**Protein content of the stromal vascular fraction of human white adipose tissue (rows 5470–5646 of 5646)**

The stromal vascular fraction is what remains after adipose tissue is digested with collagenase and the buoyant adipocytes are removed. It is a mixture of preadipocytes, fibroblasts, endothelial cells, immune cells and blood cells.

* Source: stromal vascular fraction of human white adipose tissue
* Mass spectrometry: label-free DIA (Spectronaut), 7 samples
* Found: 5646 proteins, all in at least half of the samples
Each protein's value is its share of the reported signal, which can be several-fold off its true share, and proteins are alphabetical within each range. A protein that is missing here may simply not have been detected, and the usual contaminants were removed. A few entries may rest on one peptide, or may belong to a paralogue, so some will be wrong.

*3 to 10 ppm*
ACBD6 (Acyl-CoA-binding domain-containing protein 6) [Q9BR61]; AKT3 (RAC-gamma serine/threonine-protein kinase) [Q9Y243]; AP4S1 (AP-4 complex subunit sigma-1) [Q9Y587]; APOA2 (Apolipoprotein A-II) [P02652]; AQP7 (Aquaporin-7) [O14520]; ARHGAP21 (Rho GTPase-activating protein 21) [Q5T5U3]; ARHGAP35 (Rho GTPase-activating protein 35) [Q9NRY4]; ARID4B (AT-rich interactive domain-containing protein 4B) [Q4LE39]; ARMCX6 (Protein ARMCX6) [Q7L4S7]; BCKDK (Branched-chain alpha-ketoacid dehydrogenase kinase) [O14874]; BSDC1 (BSD domain-containing protein 1) [Q9NW68]; C19orf12 (Protein C19orf12) [Q9NSK7]; CCDC97 (Coiled-coil domain-containing protein 97) [Q96F63]; CDK19 (Cyclin-dependent kinase 19) [Q9BWU1]; CDK4 (Cyclin-dependent kinase 4) [P11802]; CENPC (Centromere protein C) [Q03188]; CLMN (Calmin) [Q96JQ2]; COPRS (Coordinator of PRMT5 and differentiation stimulator) [Q9NQ92]; CRADD (Death domain-containing protein CRADD) [P78560]; CRYBG1 (Beta/gamma crystallin domain-containing protein 1) [Q9Y4K1]; DCAF13 (DDB1- and CUL4-associated factor 13) [Q9NV06]; DDX20 (Probable ATP-dependent RNA helicase DDX20) [Q9UHI6]; DDX50 (ATP-dependent RNA helicase DDX50) [Q9BQ39]; ECM2 (Extracellular matrix protein 2) [O94769]; ERI1 (3'-5' exoribonuclease 1) [Q8IV48]; ETV6 (Transcription factor ETV6) [P41212]; F9 (Coagulation factor IX) [P00740]; FMR1 (Fragile X messenger ribonucleoprotein 1) [Q06787]; FXR2 (RNA-binding protein FXR2) [P51116]; GAS7 (Growth arrest-specific protein 7) [O60861].
GDPD1 (Lysophospholipase D GDPD1) [Q8N9F7]; GEMIN6 (Gem-associated protein 6) [Q8WXD5]; GFM2 (Ribosome-releasing factor 2, mitochondrial) [Q969S9]; GOLGA1 (Golgin subfamily A member 1) [Q92805]; GPAT4 (Glycerol-3-phosphate acyltransferase 4) [Q86UL3]; GTF2F1 (General transcription factor IIF subunit 1) [P35269]; GTF3C1 (General transcription factor 3C polypeptide 1) [Q12789]; HEATR5B (HEAT repeat-containing protein 5B) [Q9P2D3]; HERC1 (Probable E3 ubiquitin-protein ligase HERC1) [Q15751]; HGF (Hepatocyte growth factor) [P14210]; HMGXB4 (HMG domain-containing protein 4) [Q9UGU5]; HOMER3 (Homer protein homolog 3) [Q9NSC5]; IFT43 (Intraflagellar transport protein 43 homolog) [Q96FT9]; IL3RA (Interleukin-3 receptor subunit alpha) [P26951]; IL6ST (Interleukin-6 receptor subunit beta) [P40189]; INPP5B (Type II inositol 1,4,5-trisphosphate 5-phosphatase) [P32019]; KCMF1 (E3 ubiquitin-protein ligase KCMF1) [Q9P0J7]; KIAA1191 (Putative monooxygenase p33MONOX) [Q96A73]; KLF3 (Krueppel-like factor 3) [P57682]; LINC02872 (Uncharacterized protein encoded by LINC02872) [A2RU37]; LMBRD2 (G-protein coupled receptor-associated protein LMBRD2) [Q68DH5]; MAGED2 (Melanoma-associated antigen D2) [Q9UNF1]; MALT1 (Mucosa-associated lymphoid tissue lymphoma translocation protein 1) [Q9UDY8]; MAPK7 (Mitogen-activated protein kinase 7) [Q13164]; MARCHF5 (E3 ubiquitin-protein ligase MARCHF5) [Q9NX47]; MB21D2 (Nucleotidyltransferase MB21D2) [Q8IYB1]; MCOLN1 (Mucolipin-1) [Q9GZU1]; MCUB (Calcium uniporter regulatory subunit MCUb, mitochondrial) [Q9NWR8]; MED29 (Mediator of RNA polymerase II transcription subunit 29) [Q9NX70]; MICU2 (Calcium uptake protein 2, mitochondrial) [Q8IYU8].
MICU3 (Calcium uptake protein 3, mitochondrial) [Q86XE3]; MOB1A (MOB kinase activator 1A) [Q9H8S9]; MRFAP1 (MORF4 family-associated protein 1) [Q9Y605]; MTHFR (Methylenetetrahydrofolate reductase (NADPH)) [P42898]; MTHFS (5-formyltetrahydrofolate cyclo-ligase) [P49914]; MTIF3 (Translation initiation factor IF-3, mitochondrial) [Q9H2K0]; MTMR6 (Phosphatidylinositol-3,5-bisphosphate 3-phosphatase MTMR6) [Q9Y217]; MTNAP1 (Mitochondrial nucleoid-associated protein 1) [Q9BSJ5]; MYORG (Myogenesis-regulating glycosidase) [Q6NSJ0]; NCOR1 (Nuclear receptor corepressor 1) [O75376]; NFYC (Nuclear transcription factor Y subunit gamma) [Q13952]; NIPBL (Nipped-B-like protein) [Q6KC79]; NOC3L (Nucleolar complex protein 3 homolog) [Q8WTT2]; NPNT (Nephronectin) [Q6UXI9]; NTMT1 (N-terminal Xaa-Pro-Lys N-methyltransferase 1) [Q9BV86]; NUB1 (NEDD8 ultimate buster 1) [Q9Y5A7]; ORC4 (Origin recognition complex subunit 4) [O43929]; PDZK1 (Na(+)/H(+) exchange regulatory cofactor NHE-RF3) [Q5T2W1]; PEX16 (Peroxisomal membrane protein PEX16) [Q9Y5Y5]; PEX19 (Peroxisomal biogenesis factor 19) [P40855]; PHLDA3 (Pleckstrin homology-like domain family A member 3) [Q9Y5J5]; PKD2 (Polycystin-2) [Q13563]; POLR3C (DNA-directed RNA polymerase III subunit RPC3) [Q9BUI4]; PPHLN1 (Periphilin-1) [Q8NEY8]; PRKD1 (Serine/threonine-protein kinase D1) [Q15139]; PRUNE1 (Exopolyphosphatase PRUNE1) [Q86TP1]; PSME4 (Proteasome activator complex subunit 4) [Q14997]; PUDP (Pseudouridine-5'-phosphatase) [Q08623]; PUM3 (Pumilio homolog 3) [Q15397]; QSOX2 (Sulfhydryl oxidase 2) [Q6ZRP7].
RANBP6 (Ran-binding protein 6) [O60518]; RFX5 (DNA-binding protein RFX5) [P48382]; RGL2 (Ral guanine nucleotide dissociation stimulator-like 2) [O15211]; RGS3 (Regulator of G-protein signaling 3) [P49796]; RHBDF1 (Inactive rhomboid protein 1) [Q96CC6]; RNF135 (E3 ubiquitin-protein ligase RNF135) [Q8IUD6]; RNF214 (RING finger protein 214) [Q8ND24]; RRP1B (Ribosomal RNA processing protein 1 homolog B) [Q14684]; SCGN (Secretagogin) [O76038]; SETX (Probable helicase senataxin) [Q7Z333]; SLC15A4 (Solute carrier family 15 member 4) [Q8N697]; SMG8 (Nonsense-mediated mRNA decay factor SMG8) [Q8ND04]; SNX13 (Sorting nexin-13) [Q9Y5W8]; SNX33 (Sorting nexin-33) [Q8WV41]; SOS1 (Son of sevenless homolog 1) [Q07889]; SPHK2 (Sphingosine kinase 2) [Q9NRA0]; SYNRG (Synergin gamma) [Q9UMZ2]; TAF7 (Transcription initiation factor TFIID subunit 7) [Q15545]; TAOK2 (Serine/threonine-protein kinase TAO2) [Q9UL54]; TBC1D8B (TBC1 domain family member 8B) [Q0IIM8]; TBP/TBPL2 (TATA-box-binding protein) [P20226]; THAP11 (THAP domain-containing protein 11) [Q96EK4]; TRMT1L (tRNA (guanine(27)-N(2))-dimethyltransferase) [Q7Z2T5]; TRMT61A (tRNA (adenine(58)-N(1))-methyltransferase catalytic subunit TRMT61A) [Q96FX7]; TRRAP (Transformation/transcription domain-associated protein) [Q9Y4A5]; TSC22D2 (TSC22 domain family protein 2) [O75157]; TTC21B (Tetratricopeptide repeat protein 21B) [Q7Z4L5]; TTYH3 (Protein tweety homolog 3) [Q9C0H2]; USP32 (Ubiquitin carboxyl-terminal hydrolase 32) [Q8NFA0]; UTP14A (U3 small nucleolar RNA-associated protein 14 homolog A) [Q9BVJ6].
VMAC (Vimentin-type intermediate filament-associated coiled-coil protein) [Q2NL98]; WDR47 (WD repeat-containing protein 47) [O94967]; XYLT2 (Xylosyltransferase 2) [Q9H1B5]; ZEB1 (Zinc finger E-box-binding homeobox 1) [P37275]; ZNF330 (Zinc finger protein 330) [Q9Y3S2].

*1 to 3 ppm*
ABCC9 (ATP-binding cassette sub-family C member 9) [O60706]; ADAMTSL4 (ADAMTS-like protein 4) [Q6UY14]; ALOX15 (Polyunsaturated fatty acid lipoxygenase ALOX15) [P16050]; ANGPTL4 (Angiopoietin-related protein 4) [Q9BY76]; ATF7IP (Activating transcription factor 7-interacting protein 1) [Q6VMQ6]; BAG4 (BAG family molecular chaperone regulator 4) [O95429]; BANP (Protein BANP) [Q8N9N5]; CEP68 (Centrosomal protein of 68 kDa) [Q76N32]; CUL7 (Cullin-7) [Q14999].
CUX1 (Homeobox protein cut-like 1) [P39880]; DCAF16 (DDB1- and CUL4-associated factor 16) [Q9NXF7]; DNAJC1 (DnaJ homolog subfamily C member 1) [Q96KC8]; DUSP12 (Dual specificity protein phosphatase 12) [Q9UNI6]; DVL2 (Segment polarity protein dishevelled homolog DVL-2) [O14641]; GPATCH8 (G patch domain-containing protein 8) [Q9UKJ3]; HAUS5 (HAUS augmin-like complex subunit 5) [O94927]; IDI1 (Isopentenyl-diphosphate Delta-isomerase 1) [Q13907]; KIF3B (Kinesin-like protein KIF3B) [O15066].
KIFAP3 (Kinesin-associated protein 3) [Q92845]; KRI1 (Protein KRI1 homolog) [Q8N9T8]; LRRC14 (Leucine-rich repeat-containing protein 14) [Q15048]; MED9 (Mediator of RNA polymerase II transcription subunit 9) [Q9NWA0]; Mgu (Uroporphyrinogen-III synthase) [P10746]; MMP2 (72 kDa type IV collagenase) [P08253]; MSH3 (DNA mismatch repair protein Msh3) [P20585]; NDST1 (Bifunctional heparan sulfate N-deacetylase/N-sulfotransferase 1) [P52848]; NFKBIB (NF-kappa-B inhibitor beta) [Q15653].
NOSIP (Nitric oxide synthase-interacting protein) [Q9Y314]; NOTCH4 (Neurogenic locus notch homolog protein 4) [Q99466]; PAPOLA (Poly(A) polymerase alpha) [P51003]; PIK3AP1 (Phosphoinositide 3-kinase adapter protein 1) [Q6ZUJ8]; PIKFYVE (1-phosphatidylinositol 3-phosphate 5-kinase) [Q9Y2I7]; PRKCH (Protein kinase C eta type) [P24723]; RASGRF2 (Ras-specific guanine nucleotide-releasing factor 2) [O14827]; RBM27 (RNA-binding protein 27) [Q9P2N5]; RNF7 (RING-box protein 2) [Q9UBF6].
RPAP1 (RNA polymerase II-associated protein 1) [Q9BWH6]; SERF2 (Small EDRK-rich factor 2) [P84101]; SIPA1L1 (Signal-induced proliferation-associated 1-like protein 1) [O43166]; SLC7A10 (Asc-type amino acid transporter 1) [Q9NS82]; SRPX2 (Sushi repeat-containing protein SRPX2) [O60687]; TARS3 (Threonine--tRNA ligase 2, cytoplasmic) [A2RTX5]; TEX261 (Protein TEX261) [Q6UWH6]; TMEM14C (Transmembrane protein 14C) [Q9P0S9]; TNFRSF14 (Tumor necrosis factor receptor superfamily member 14) [Q92956].
TRMT61B (tRNA (adenine(58)-N(1))-methyltransferase, mitochondrial) [Q9BVS5]; TTC7A (Tetratricopeptide repeat protein 7A) [Q9ULT0]; YTHDF2 (YTH domain-containing family protein 2) [Q9Y5A9]; ZBED1 (E3 SUMO-protein ligase ZBED1) [O96006]; ZCRB1 (Zinc finger CCHC-type and RNA-binding motif-containing protein 1) [Q8TBF4]; ZNF830 (Zinc finger protein 830) [Q96NB3].

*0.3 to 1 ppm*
FAAH (Fatty-acid amide hydrolase 1) [O00519].